== gacS histidine kinase in Pseudomonas aeruginosa ==

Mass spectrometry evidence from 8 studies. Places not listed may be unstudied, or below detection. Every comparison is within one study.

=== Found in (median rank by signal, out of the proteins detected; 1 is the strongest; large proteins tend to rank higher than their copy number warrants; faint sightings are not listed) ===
  cultured cells (Pseudomonas aeruginosa with Pseudomonas phage phiKZ)  rank 1500 of 3300 (1 study)
  cultured cells (Pseudomonas aeruginosa with Pseudomonas phage WCHPA-P1)  rank 1700 of 3400 (1 study)
  cultured cells  rank 1800 of 3300 (7 studies, 1000 to 2100)

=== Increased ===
  carbenicillin (4 h) vs untreated 4 h control, in Pseudomonas aeruginosa clinical isolate LESB58 grown in cation-adjusted Mueller-Hinton broth: 4.8-fold (n=4)